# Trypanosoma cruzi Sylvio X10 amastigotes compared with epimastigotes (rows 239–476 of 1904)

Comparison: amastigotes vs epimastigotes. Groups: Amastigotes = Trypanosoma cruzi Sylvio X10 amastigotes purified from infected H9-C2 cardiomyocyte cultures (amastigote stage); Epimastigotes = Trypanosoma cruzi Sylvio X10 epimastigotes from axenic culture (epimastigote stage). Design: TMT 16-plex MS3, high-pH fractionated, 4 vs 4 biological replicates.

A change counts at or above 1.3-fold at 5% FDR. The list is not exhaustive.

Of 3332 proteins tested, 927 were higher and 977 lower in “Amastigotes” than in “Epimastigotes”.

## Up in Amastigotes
- C4B63_72g84 (Uncharacterized protein) [A0A2V2UWJ3]; 6.2x, 4/4 agree, q=2e-06
- Tc00.1047053510329.90 (C-8 sterol isomerase, putative) [Q4E3K4]; 6.2x, 3/3 agree, q=0.001
- Tc00.1047053508257.150 (Small nuclear ribonucleoprotein Sm D3) [Q4DX43]; 6.2x, 4/4 agree, q=1e-05
- TCDM_03239 (Endonuclease G) [V5BJI6]; 6.1x, 4/4 agree, q=2e-05
- TCDM_02419 (5-oxoprolinase) [V5DN77]; 6.1x, 4/4 agree, q=0.0001
- C4B63_47g31 (adenylate kinase) [A0A2V2V3D6]; 6.1x, 4/4 agree, q=5e-06
- ECC02_002953 (Uncharacterized protein) [A0A7J6YD77]; 6x, 4/4 agree, q=7e-06
- TCDM_00500 (t-SNARE coiled-coil homology domain-containing protein) [V5BBT6]; 6x, 4/4 agree, q=2e-05
- Tc00.1047053503577.20 (U2 splicing auxiliary factor, putative) [Q4CM27]; 6x, 4/4 agree, q=5e-06
- ECC02_004710 (PH domain-containing protein) [A0A7J6Y6X8]; 6x, 4/4 agree, q=3e-05
- Tc00.1047053511239.10 (Uncharacterized protein) [Q4DJ44]; 5.9x, 4/4 agree, q=8e-05
- C3747_89g850c (Small nuclear ribonucleoprotein E) [A0A2V2WJF6]; 5.9x, 4/4 agree, q=4e-05
- C4B63_35g191 (6-phosphogluconolactonase) [A0A2V2V950]; 5.9x, 4/4 agree, q=1e-05
- TCDM_08112 (Protein transport protein Sec24C) [V5D902]; 5.7x, 4/4 agree, q=3e-06
- TCDM_11487 (Neutral sphingomyelinase activation associated factor-like protein) [V5D0I2]; 5.7x, 3/3 agree, q=0.0007
- ECC02_001667 (Glycerol-3-phosphate dehydrogenase NAD-dependent N-terminal domain-containing protein) [A0A7J6YEV1]; 5.7x, 4/4 agree, q=4e-05
- C4B63_47g35 (Putative lysosomal alpha-mannosidase) [A0A2V2V971]; 5.7x, 4/4 agree, q=7e-05
- C4B63_31g54 (Putative vesicle-associated membrane protein) [A0A2V2VEA2]; 5.7x, 4/4 agree, q=9e-06
- TCDM_00874 (fumarate hydratase) [V5DSN1]; 5.6x, 4/4 agree, q=1e-05
- C4B63_14g3 (Putative hexose transporter) [A0A2V2VPL2]; 5.6x, 4/4 agree, q=0.0005
- C3747_136g78 (Ras-related protein Rab-14) [A0A2V2W9E7]; 5.6x, 4/4 agree, q=3e-05
- C3747_58g59c (Putative RNA-binding protein) [A0A2V2VPD0]; 5.6x, 4/4 agree, q=1e-05
- C4B63_102g56 (Uncharacterized protein) [A0A2V2UQ61]; 5.5x, 4/4 agree, q=3e-05
- C4B63_2g309 (non-specific serine/threonine protein kinase) [A0A2V2W297]; 5.5x, 4/4 agree, q=0.002
- C3747_145g118 (Putative fucose kinase) [A0A2V2W8Q1]; 5.5x, 4/4 agree, q=3e-05
- Tc00.1047053506871.40 (Bardet-Biedl syndrome 9 protein) [Q4DNK9]; 5.4x, 4/4 agree, q=4e-05
- Tc00.1047053510647.30 (tryptophan--tRNA ligase) [Q4CTS7]; 5.4x, 4/4 agree, q=2e-05
- C4B63_81g106 (Chaperonin HSP60, mitochondrial) [A0A2V2UV92]; 5.4x, 3/3 agree, q=0.0008
- TCDM_02249 (Golgi SNARE protein) [V5BMF0]; 5.4x, 4/4 agree, q=4e-05
- C4B63_28g67 (SET domain-containing protein) [A0A2V2VBU2]; 5.4x, 4/4 agree, q=5e-05
- TCDM_07220 (Cytoskeleton associated protein) [V5BF17]; 5.4x, 4/4 agree, q=0.0002
- C4B63_24g176 (End-binding protein 1) [A0A2V2VEZ1]; 5.3x, 4/4 agree, q=5e-06
- C4B63_19g80 (Putative epsin) [A0A2V2VIS1]; 5.3x, 4/4 agree, q=1e-05
- C3747_33g237 (CDC16) [A0A2V2X1Z4]; 5.3x, 4/4 agree, q=0.0005
- TCDM_07033 (MSP domain-containing protein) [V5BAR1]; 5.3x, 4/4 agree, q=0.0001
- Tc00.1047053506869.60 (Protein kinase, putative) [Q4D2D8]; 5.3x, 4/4 agree, q=0.0004
- C3747_29g206 (TPR protein) [A0A2V2X3M1]; 5.2x, 4/4 agree, q=5e-05
- C4B63_21g35 (Putative Ras-related protein RabX1) [A0A2V2VMN3]; 5.2x, 4/4 agree, q=1e-05
- TCDM_02821 (Thiolase protein-like protein) [V5BV46]; 5.2x, 4/4 agree, q=8e-06
- ECC02_001237 (Uncharacterized protein) [A0A7J6YFE1]; 5.2x, 4/4 agree, q=6e-05
- A0A0A7DWG6 (82-kDa surface antigen); 5.1x, 4/4 agree, q=0.002
- C3747_36g722c (Succinate dehydrogenase subunit) [A0A2V2X0L2]; 5.1x, 4/4 agree, q=0.0001
- Tc00.1047053507787.80 (Paraflagellar rod component) [Q4DHS3]; 5.1x, 4/4 agree, q=0.0009
- C4B63_21g284 (Hemagluttinin family protein) [A0A2V2VH19]; 5.1x, 4/4 agree, q=5e-06
- Tc00.1047053508533.40 (Ecotin-like protein 2) [Q4D4Y5]; 5.1x, 4/4 agree, q=1e-05
- C4B63_112g84c (Histone H2B) [A0A2V2VBT4]; 5.1x, 4/4 agree, q=5e-06
- C4B63_116g14 (Uncharacterized protein) [A0A2V2UQF4]; 5.1x, 4/4 agree, q=0.004
- C4B63_23g191 (EF-hand domain-containing protein) [A0A2V2VG04]; 5x, 4/4 agree, q=3e-05
- C3747_136g569c (Uncharacterized protein) [A0A2V2VYP8]; 5x, 4/4 agree, q=0.0001
- TCDM_01477 (Ubiquitin hydrolase) [V5B920]; 5x, 4/4 agree, q=3e-05
- Tc00.1047053507811.30 (ATP-dependent RNA helicase) [Q4DDP2]; 4.9x, 4/4 agree, q=8e-06
- C4B63_192g14 (OCRE domain-containing protein) [A0A2V2V2V0]; 4.9x, 4/4 agree, q=0.001
- C4B63_63g81 (Protein transport protein SEC23) [A0A2V2UYI0]; 4.9x, 4/4 agree, q=6e-06
- Tc00.1047053508899.110 (Actin-related protein 2, putative) [Q4DMP2]; 4.9x, 4/4 agree, q=4e-05
- C4B63_101g21 (FYVE-type domain-containing protein) [A0A2V2UVE9]; 4.9x, 4/4 agree, q=1e-05
- TCDM_06838 (Uncharacterized protein) [V5BB58]; 4.9x, 4/4 agree, q=0.0002
- C4B63_47g68 (Epsin) [A0A2V2V5N4]; 4.9x, 4/4 agree, q=9e-06
- C3747_212g40 (DNA-directed RNA polymerase) [A0A2V2VU56]; 4.9x, 4/4 agree, q=9e-05
- TCDM_07828 (Topoisomerase I C-terminal domain-containing protein) [V5D9S6]; 4.9x, 4/4 agree, q=2e-05
- C4B63_49g113 (F-box and WD40 domain containing protein) [A0A2V2V1X7]; 4.9x, 4/4 agree, q=2e-05
- C4B63_38g295 (Putative choline/carnitine O-acyltransferase) [A0A2V2V9W1]; 4.9x, 4/4 agree, q=3e-06
- TCDM_01199 (Vacuolar protein sorting-associated protein) [V5BV59]; 4.9x, 4/4 agree, q=8e-05
- C4B63_84g56 (Surface membrane protein) [A0A2V2UUR4]; 4.9x, 4/4 agree, q=0.0006
- Tc00.1047053506327.50 (Uncharacterized protein) [Q4DBG6]; 4.8x, 4/4 agree, q=7e-06
- TCDM_14108 (Arf-GAP domain-containing protein) [V5BDI9]; 4.8x, 4/4 agree, q=6e-05
- TCDM_00928 (Uncharacterized protein) [V5BVD3]; 4.8x, 4/4 agree, q=8e-05
- TCDM_00294 (Peptidyl-prolyl cis-trans isomerase) [V5DTW1]; 4.8x, 4/4 agree, q=2e-05
- C4B63_54g172 (Coatomer subunit zeta) [A0A2V2V4H8]; 4.8x, 4/4 agree, q=3e-05
- ECC02_000417 (EF-hand domain-containing protein) [A0A7J6YHP7]; 4.8x, 4/4 agree, q=1e-05
- C3747_71g797c (Heat shock factor binding protein 1) [A0A2V2W187]; 4.8x, 4/4 agree, q=2e-05
- Tcrab11 (Putative GTP-binding protein RAB11) [O60997]; 4.8x, 4/4 agree, q=8e-06
- C4B63_87g15 (Putative Golgi/lysosome glycoprotein 1) [A0A2V2UWV4]; 4.8x, 4/4 agree, q=3e-05
- C4B63_42g270 (Putative retrotransposon hot spot (RHS) protein) [A0A2V2V7Q9]; 4.7x, 4/4 agree, q=0.0001
- C4B63_63g99 (Putative legume-like lectin) [A0A2V2UY44]; 4.6x, 4/4 agree, q=0.0003
- TCDM_01307 (Asparagine synthetase a) [V5BZ97]; 4.6x, 4/4 agree, q=4e-06
- C3747_66g82 (Uncharacterized protein) [A0A2V2WSU4]; 4.6x, 4/4 agree, q=0.0001
- C3747_62g185 (Putative actin) [A0A2V2WSF9]; 4.6x, 4/4 agree, q=1e-05
- C4B63_21g250 (Putative leucine-rich repeat protein) [A0A2V2VH41]; 4.6x, 4/4 agree, q=0.01
- C4B63_23g82 (Uncharacterized protein) [A0A2V2VFE2]; 4.6x, 4/4 agree, q=6e-05
- TCDM_12147 (Sialidase domain-containing protein) [V5CYM4]; 4.5x, 4/4 agree, q=0.0006
- TCDM_08279 (Acid phosphatase) [V5BCK5]; 4.5x, 4/4 agree, q=5e-05
- Tc00.1047053510073.50 (Elongation factor 1-gamma (EF-1-gamma), putative) [Q4D9V0]; 4.4x, 4/4 agree, q=1e-05
- TCDM_04999 (SMP-LTD domain-containing protein) [V5DG13]; 4.4x, 4/4 agree, q=7e-05
- C4B63_7g424 (Serine/threonine-protein kinase TOR) [A0A2V2W074]; 4.4x, 4/4 agree, q=0.0002
- Q8MZQ5 (Gp72 protein); 4.4x, 4/4 agree, q=0.0003
- TCDM_14502 (Kinetoplast DNA-associated protein) [V5BNT2]; 4.4x, 4/4 agree, q=0.0001
- C4B63_4g422 (Kinesin-like protein) [A0A2V2VYJ2]; 4.4x, 4/4 agree, q=4e-06
- C4B63_26g230 (Putative cation transporter) [A0A2V2VGC7]; 4.4x, 4/4 agree, q=4e-05
- C4B63_86g56 (Putative glyceraldehyde-3-phosphate dehydrogenase) [A0A2V2UY56]; 4.3x, 4/4 agree, q=0.007
- C4B63_44g192 (Putative mitochondrial RNA binding protein) [A0A2V2V6W5]; 4.3x, 4/4 agree, q=0.0001
- C3747_41g116 (Putative ubiquitin hydrolase) [A0A2V2WZ50]; 4.3x, 4/4 agree, q=0.0004
- TCDM_02614 (Mu-adaptin 1) [V5BLL2]; 4.3x, 4/4 agree, q=1e-05
- TCDM_01708 (Electron transfer flavoprotein-ubiquinone oxidoreductase) [V5BTC8]; 4.3x, 4/4 agree, q=0.003
- TCDM_00902 (Clathrin coat assembly protein) [V5DSQ8]; 4.2x, 4/4 agree, q=2e-05
- Tc00.1047053511367.129 (Thioesterase domain-containing protein) [Q4DYH8]; 4.2x, 3/3 agree, q=0.002
- C4B63_21g282 (Mitogen-activated protein kinase) [A0A2V2VHA2]; 4.2x, 4/4 agree, q=0.004
- MOQ_004828 (Protein kinase, putative,serine/threonine protein kinase, putative) [K2N946]; 4.1x, 4/4 agree, q=0.0002
- Tc00.1047053503823.10 (Serine/threonine-protein phosphatase PGAM5, mitochondrial) [Q4DLI0]; 4.1x, 4/4 agree, q=0.003
- C4B63_196g30 (MATH domain-containing protein) [A0A2V2UKU8]; 4.1x, 4/4 agree, q=6e-06
- C4B63_31g85 (Superoxide dismutase) [A0A2V2VGK1]; 4.1x, 4/4 agree, q=8e-06
- C4B63_87g5 (Transmembrane 9 superfamily member) [A0A2V2UUA4]; 4.1x, 4/4 agree, q=0.0007
- C3747_44g149 (Ancestral coatomer element 1 Sec16/Sec31 domain-containing protein) [A0A2V2WXP9]; 4.1x, 4/4 agree, q=1e-05
- C4B63_17g118 (CRAL-TRIO domain-containing protein) [A0A2V2VMP9]; 4.1x, 4/4 agree, q=0.001
- C4B63_55g56 (Uncharacterized protein) [A0A2V2V320]; 4x, 4/4 agree, q=8e-06
- MOQ_004464 (glycerol kinase) [K2N9Z8]; 4x, 4/4 agree, q=0.0003
- C3747_2g282 (Uncharacterized protein) [A0A2V2XUB0]; 4x, 4/4 agree, q=0.0007
- TCDM_07300 (Nicastrin) [V5BF06]; 4x, 4/4 agree, q=4e-05
- TCDM_08288 (Dipeptidyl-peptidase 8-like serine peptidase) [V5B849]; 3.9x, 4/4 agree, q=0.0002
- TCDM_03738 (EF-hand domain-containing protein) [V5DJB6]; 3.9x, 4/4 agree, q=8e-05
- TCDM_01530 (LRRK2 ARM repeat domain-containing protein) [V5BPP6]; 3.9x, 4/4 agree, q=0.0001
- C4B63_46g86 (DUF155 domain-containing protein) [A0A2V2V9M1]; 3.9x, 4/4 agree, q=6e-05
- TCDM_07923 (Sec1 family transport protein) [V5BI09]; 3.9x, 4/4 agree, q=2e-05
- ECC02_005910 (SET domain-containing protein) [A0A7J6Y2Q1]; 3.9x, 4/4 agree, q=0.0008
- Tc00.1047053506727.80 (Guanine nucleotide-binding protein subunit beta-like protein) [Q4DAM9]; 3.9x, 4/4 agree, q=2e-05
- C3747_313g15 (Putative thiolase protein-like protein) [A0A2V2VAW2]; 3.9x, 4/4 agree, q=5e-06
- Tc00.1047053507915.10 (Uncharacterized protein) [Q4CM47]; 3.9x, 3/3 agree, q=0.01
- TCDM_00262 (mitogen-activated protein kinase kinase) [V5BX61]; 3.9x, 4/4 agree, q=0.0004
- C4B63_26g257 (thioredoxin-dependent peroxiredoxin) [A0A2V2UHE6]; 3.9x, 4/4 agree, q=8e-06
- C4B63_427g1 (Ribosome recycling factor domain-containing protein) [A0A2V2UGA4]; 3.8x, 4/4 agree, q=0.0003

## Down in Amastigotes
- C4B63_24g191 (Deoxyhypusine hydroxylase) [A0A2V2VF36]; 5.7x, 3/3 agree, q=0.0008
- TCDM_01274 (Nicalin) [V5BPU6]; 5.7x, 3/3 agree, q=5e-05
- C4B63_322g8 (tRNA-dihydrouridine(16/17) synthase) [A0A2V2UGT6]; 5.6x, 4/4 agree, q=0.0004
- C4B63_207g16 (Putative 40S ribosomal protein S2) [A0A2V2UKR3]; 5.6x, 4/4 agree, q=2e-05
- TCDM_05191 (Thioredoxin domain-containing protein) [V5AZ80]; 5.6x, 4/4 agree, q=7e-06
- C4B63_9g220 (Thioredoxin domain-containing protein) [A0A2V2VUN9]; 5.6x, 4/4 agree, q=0.0007
- TCDM_02494 (Serine-palmitoyl-CoA transferase) [V5BLV3]; 5.6x, 3/3 agree, q=0.0002
- C4B63_2g396 (Uncharacterized protein) [A0A2V2W272]; 5.6x, 3/3 agree, q=2e-05
- C4B63_14g560c (Large ribosomal subunit protein eL22) [A0A2V2VN16]; 5.6x, 3/3 agree, q=0.001
- TCDM_04050 (Deoxyhypusine synthase) [V5BRS6]; 5.6x, 3/3 agree, q=7e-05
- TCDM_02137 (Aldehyde dehydrogenase) [V5BX52]; 5.6x, 4/4 agree, q=4e-05
- Tc00.1047053506405.149 (Ribosomal protein L21E (60S), putative) [Q4DED2]; 5.5x, 4/4 agree, q=6e-05
- TCDM_06094 (Uncharacterized protein) [V5BHC0]; 5.5x, 2/2 agree, q=0.0002
- ppdk2 (Pyruvate, phosphate dikinase) [Q9GN79]; 5.5x, 4/4 agree, q=1e-05
- C4B63_11g57 (D-alanyl-glycyl endopeptidase-like protein) [A0A2V2VQI5]; 5.5x, 3/3 agree, q=7e-05
- C4B63_87g8 (Putative glutamamyl carboxypeptidase) [A0A2V2UTG8]; 5.5x, 3/3 agree, q=3e-05
- Tc00.1047053511817.240 (Ribosomal protein L9 domain-containing protein) [Q4DYA2]; 5.4x, 3/3 agree, q=0.003
- TCDM_04138 (Uncharacterized protein) [V5DII0]; 5.4x, 4/4 agree, q=8e-05
- C4B63_81g40 (RNA helicase) [A0A2V2UVK3]; 5.4x, 3/3 agree, q=0.0002
- C4B63_19g28 (EXPERA domain-containing protein) [A0A2V2VIF9]; 5.4x, 2/2 agree, q=0.002
- C4B63_6g582 (Uncharacterized protein) [A0A2V2VVU2]; 5.3x, 2/2 agree, q=0.03
- C4B63_20g221 (Uncharacterized protein) [A0A2V2VLE4]; 5.3x, 3/3 agree, q=3e-05
- C3747_55g89 (Nuclear RNA binding domain) [A0A2V2WUW3]; 5.3x, 4/4 agree, q=0.0005
- C3747_171g46 (60S ribosomal protein L7a) [A0A2V2W5B1]; 5.3x, 4/4 agree, q=1e-05
- C3747_47g287 (Putative Zinc-finger containing protein) [A0A2V2WW88]; 5.3x, 4/4 agree, q=9e-05
- C4B63_26g317 (Threonyl/alanyl tRNA synthetase SAD domain-containing protein) [A0A2V2VDQ8]; 5.3x, 3/3 agree, q=2e-05
- Tc00.1047053511291.90 (40S ribosomal protein S13, putative) [Q4DC38]; 5.2x, 4/4 agree, q=1e-05
- C4B63_21g53 (Putative RNA-binding protein) [A0A2V2VGQ1]; 5.2x, 3/3 agree, q=4e-05
- Tc00.1047053508551.20 (40S ribosomal protein S12) [Q4CQG0]; 5.2x, 4/4 agree, q=0.0002
- C4B63_328g10 (Putative multidrug resistance protein E) [A0A2V2UIS0]; 5.2x, 4/4 agree, q=0.0004
- Tc00.1047053509429.59 (Mucin-associated surface protein (MASP)) [Q4E0M4]; 5.2x, 3/3 agree, q=5e-05
- Tc00.1047053511033.29 (Uncharacterized protein) [Q4CS68]; 5.1x, 2/2 agree, q=0.004
- RibpS4 (40S ribosomal protein S4) [O62594]; 5.1x, 4/4 agree, q=4e-06
- C3747_1g172 (Protein kinase A catalytic subunit 3) [A0A2V2XMK5]; 5.1x, 3/3 agree, q=0.0007
- TCDM_06595 (Tyrosine aminotransferase) [V5BGG8]; 5.1x, 3/3 agree, q=0.004
- C4B63_22g292 (Putative deoxyhypusine synthase) [A0A2V2VG72]; 5x, 4/4 agree, q=0.0001
- TCDM_09216 (Protein kinase) [V5B639]; 5x, 3/3 agree, q=0.0004
- C4B63_22g55 (RWD domain-containing protein) [A0A2V2VFV0]; 5x, 2/2 agree, q=0.0001
- TCDM_02352 (RNA-binding protein) [V5BM16]; 5x, 3/3 agree, q=0.0001
- C4B63_93g62 (Pentacotripeptide-repeat region of PRORP domain-containing protein) [A0A2V2UTL4]; 4.9x, 4/4 agree, q=3e-05
- Tc00.1047053511899.40 (2-amino-3-ketobutyrate coenzyme A ligase, putative) [Q4CT37]; 4.9x, 4/4 agree, q=0.001
- C4B63_19g181 (Ribosomal protein L23) [A0A2V2VM71]; 4.8x, 3/3 agree, q=4e-05
- Tc00.1047053503453.30 (60S ribosomal protein L30, putative) [Q4D8K4]; 4.8x, 3/3 agree, q=0.0009
- C4B63_49g162 (Putative 60S ribosomal protein L14) [A0A2V2V4S0]; 4.8x, 4/4 agree, q=5e-05
- C4B63_6g412 (Mitochondrial RNA binding complex 1 subunit) [A0A2V2VWE2]; 4.8x, 3/3 agree, q=0.003
- C4B63_4g118 (Hsp70 protein) [A0A2V2VYY7]; 4.8x, 3/3 agree, q=9e-05
- C4B63_8g560 (adenine phosphoribosyltransferase) [A0A2V2VWR9]; 4.8x, 3/3 agree, q=0.001
- C4B63_51g104 (Actyltransferase-like protein) [A0A2V2V4E4]; 4.7x, 3/3 agree, q=4e-05
- C4B63_25g228 (Phosphoribulokinase/uridine kinase domain-containing protein) [A0A2V2VEK6]; 4.7x, 4/4 agree, q=0.003
- C4B63_361g14 (Nucleoside 2-deoxyribosyltransferase) [A0A2V2UGS5]; 4.7x, 3/3 agree, q=0.0004
- C4B63_10g119 (Putative 60S ribosomal protein L4) [A0A2V2VRL6]; 4.7x, 4/4 agree, q=7e-05
- C3747_10g952c (40S ribosomal protein S26) [A0A2V2VW33]; 4.6x, 4/4 agree, q=0.0007
- C3747_9g249 (Putative glycosomal transporter (GAT3)) [A0A2V2XFM7]; 4.6x, 4/4 agree, q=4e-05
- Tc00.1047053511583.40 (Tricarboxylate carrier, putative) [Q4CVF7]; 4.6x, 4/4 agree, q=0.004
- C4B63_42g248 (Alkylglycerone-phosphate synthase) [A0A2V2VB87]; 4.6x, 4/4 agree, q=4e-06
- ECC02_007353 (Tyrosine aminotransferase) [A0A7J6XZQ2]; 4.5x, 2/2 agree, q=0.008
- C3747_384g6 (Protein phosphatase) [A0A2V2V2V9]; 4.5x, 4/4 agree, q=0.0009
- Tc00.1047053509733.100 (Translation elongation factor 1-beta, putative) [Q4DWC3]; 4.5x, 3/3 agree, q=3e-05
- TCDM_04573 (Uncharacterized protein) [V5BQC3]; 4.5x, 3/3 agree, q=0.0009
- C4B63_28g68 (Putative actin 3) [A0A2V2VFP6]; 4.5x, 2/2 agree, q=0.002
- C3747_116g35 (Ribosomal protein S10p/S20) [A0A2V2WDB1]; 4.5x, 4/4 agree, q=0.005
- C4B63_30g190 (Putative 60S ribosomal protein L23a) [A0A2V2VER9]; 4.5x, 4/4 agree, q=0.0009
- TCDM_02298 (Phytoene synthase) [V5B709]; 4.5x, 2/2 agree, q=0.0004
- ECC02_005042 (Elongation of fatty acids protein) [A0A7J6Y637]; 4.5x, 4/4 agree, q=0.0005
- C4B63_24g1258c (Uncharacterized protein) [A0A2V2VFM1]; 4.5x, 4/4 agree, q=6e-05
- C4B63_282g14 (Tyrosine-protein phosphatase domain-containing protein) [A0A2V2UII5]; 4.4x, 3/3 agree, q=0.004
- C3747_45g253 (Uncharacterized protein) [A0A2V2WXW6]; 4.4x, 4/4 agree, q=3e-05
- C3747_299g10 (DNA topoisomerase 2) [A0A2V2VAC7]; 4.4x, 3/3 agree, q=0.0002
- C4B63_7g209 (DNA/RNA-binding protein Alba-like domain-containing protein) [A0A2V2VYC9]; 4.4x, 2/2 agree, q=0.007
- Tc00.1047053506583.60 (Elongation factor G, mitochondrial) [Q4CWR1]; 4.3x, 4/4 agree, q=0.001
- C3747_12g340 (Eukaryotic translation initiation factor 3 subunit k) [A0A2V2VVN4]; 4.3x, 4/4 agree, q=0.0001
- C4B63_84g25 (Putative sterol C-24 reductase) [A0A2V2UU05]; 4.3x, 3/3 agree, q=0.0001
- C4B63_6g139 (Putative NADPH--cytochrome P450 reductase) [A0A2V2VW79]; 4.3x, 4/4 agree, q=0.0001
- C4B63_23g40 (Putative mitochondrial protein 99) [A0A2V2VEZ3]; 4.3x, 4/4 agree, q=5e-05
- Q6QT93 (Putative amino acid transporter PAT12); 4.3x, 4/4 agree, q=7e-05
- Tc00.1047053506817.30 (Ribosomal protein L27, putative) [Q4D604]; 4.3x, 4/4 agree, q=0.0001
- C4B63_101g10 (Methyltransferase) [A0A2V2USR8]; 4.2x, 4/4 agree, q=3e-05
- TCDM_00441 (U3 small nucleolar RNA-associated protein 14) [V5BS61]; 4.2x, 3/3 agree, q=0.0009
- C3747_40g133 (Small ribosomal subunit protein uS5 C-terminal domain-containing protein) [A0A2V2V3D5]; 4.2x, 3/3 agree, q=0.0003
- C4B63_4g462 (Putative arginase) [A0A2V2VYP1]; 4.2x, 4/4 agree, q=0.003
- A0A2S1JL57 (Aldo/keto reductase); 4.2x, 3/3 agree, q=0.0001
- TCDM_05642 (Uncharacterized protein) [V5AY62]; 4.2x, 3/3 agree, q=0.0006
- C4B63_356g4 (Hexosyltransferase) [A0A2V2UI75]; 4.2x, 2/2 agree, q=0.0005
- C4B63_208g37 (Putative kinetoplast DNA-associated protein) [A0A2V2UNH6]; 4.2x, 4/4 agree, q=4e-05
- C4B63_28g148 (Putative DnaJ chaperone protein) [A0A2V2VCS8]; 4.2x, 3/3 agree, q=0.002
- TCDM_01651 (GTP-binding protein) [V5DQF8]; 4.2x, 4/4 agree, q=0.0003
- C4B63_4g383 (Diphosphomevalonate decarboxylase) [A0A2V2VYR7]; 4.2x, 3/3 agree, q=0.0003
- C3747_1g707 (Putative 60S ribosomal subunit protein L31) [A0A2V2XMC8]; 4.2x, 4/4 agree, q=8e-05
- C3747_10g6 (Putative receptor for activated C kinase 1) [A0A2V2XEA6]; 4.2x, 4/4 agree, q=8e-05
- C4B63_133g44 (Putative 60S ribosomal protein L14) [A0A2V2UPV0]; 4.2x, 4/4 agree, q=0.0005
- C4B63_19g140 (Putative elongation factor 2) [A0A2V2VIX8]; 4.2x, 4/4 agree, q=1e-05
- C4B63_7g345 (Transmembrane 9 superfamily member) [A0A2V2VY04]; 4.1x, 3/3 agree, q=0.0004
- Tc00.1047053509509.20 (C-1-tetrahydrofolate synthase, cytoplasmic, putative) [Q4CWE6]; 4.1x, 4/4 agree, q=1e-05
- C4B63_83g84 (Uncharacterized protein) [A0A2V2UUX3]; 4.1x, 3/3 agree, q=0.001
- Tc00.1047053508811.30 (Uncharacterized protein) [Q4D808]; 4.1x, 2/2 agree, q=0.002
- TCDM_00376 (Quinone oxidoreductase) [V5BXF0]; 4.1x, 4/4 agree, q=0.0004
- TCDM_00629 (Pumilio) [V5DSY9]; 4.1x, 4/4 agree, q=0.004
- TCDM_04105 (Squalene monooxygenase) [V5BRL1]; 4.1x, 4/4 agree, q=0.0002
- Tc00.1047053506247.220 (Histidine ammonia-lyase) [Q4E133]; 4.1x, 4/4 agree, q=0.006
- C3747_19g126 (Putative NADH dehydrogenase) [A0A2V2XEK9]; 4x, 2/2 agree, q=0.003
- C3747_193g64 (40S ribosomal protein S3) [A0A2V2X1A2]; 4x, 4/4 agree, q=4e-05
- Tc00.1047053507521.30 (Multifunctional methyltransferase subunit TRM112) [Q4DND4]; 4x, 3/3 agree, q=0.0008
- TCDM_09531 (Hydroxymethylglutaryl-coenzyme A synthase N-terminal domain-containing protein) [V5B9Q1]; 4x, 4/4 agree, q=0.0001
- C4B63_134g36 (Putative dihydroorotase) [A0A2V2USE0]; 4x, 3/3 agree, q=0.0006
- Tc00.1047053510445.61 (Rhodanese domain-containing protein) [Q4CSC3]; 4x, 3/3 agree, q=0.0003
- TCDM_06022 (Putative RNA-editing complex protein MP81) [V5DDR1]; 4x, 3/3 agree, q=0.0002
- C4B63_10g442 (Peroxin-7) [A0A2V2VUA4]; 4x, 4/4 agree, q=0.002
- C4B63_2g33 (FCP1 homology domain-containing protein) [A0A2V2W0Z1]; 4x, 3/3 agree, q=0.002
- Tc00.1047053511911.110 (ATP-dependent RNA helicase) [Q4DQV2]; 4x, 4/4 agree, q=0.0002
- Tc00.1047053508689.20 (RRM domain-containing protein) [Q4CUG4]; 4x, 4/4 agree, q=6e-05
- Tc00.1047053506755.160 (AAA ATPase, putative) [Q4DWK0]; 3.9x, 4/4 agree, q=6e-05
- C3747_32g278 (Putative cytochrome b-domain protein) [A0A2V2X2M2]; 3.9x, 4/4 agree, q=0.0004
- Tc00.1047053510105.210 (Mitochondrial ATP-dependent zinc metallopeptidase, putative) [Q4DZT3]; 3.9x, 4/4 agree, q=8e-05
- C4B63_12g209 (Putative 60S ribosomal protein L24) [A0A2V2VVX0]; 3.9x, 4/4 agree, q=0.0009
- TCDM_08875 (Myosin heavy chain) [V5BB96]; 3.9x, 4/4 agree, q=0.0002
- C4B63_41g299 (Putative retrotransposon hot spot (RHS) protein) [A0A2V2V6A2]; 3.9x, 3/3 agree, q=0.0004
- Tc00.1047053507795.100 (Mitochondrial ribosomal protein L3, putative) [Q4D087]; 3.9x, 3/3 agree, q=0.0003
- C3747_193g74 (Putative ABC transporter) [A0A2V2W090]; 3.9x, 4/4 agree, q=3e-05
- C4B63_20g41 (RNA helicase) [A0A2V2VKV3]; 3.9x, 4/4 agree, q=2e-05